# Cryptococcus neoformans CNAG_06917 (Thiol-specific antioxidant protein 3)

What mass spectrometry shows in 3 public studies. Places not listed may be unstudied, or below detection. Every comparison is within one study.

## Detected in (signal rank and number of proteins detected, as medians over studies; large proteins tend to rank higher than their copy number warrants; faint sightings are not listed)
  cultured cells — no. 920 of 2700 (3 studies, 760 to 1100)

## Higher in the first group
  Cryptococcus neoformans KN99 cells | DMEM at 37°C and 5% CO2 vs YPD at 30°C, wild type | 23× (n=4)

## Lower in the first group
  Cryptococcus neoformans serotype A strains cultured in YPD broth | hypervirulent isolate UgCl422 vs reference strain KN99α | 2.7× (n=4)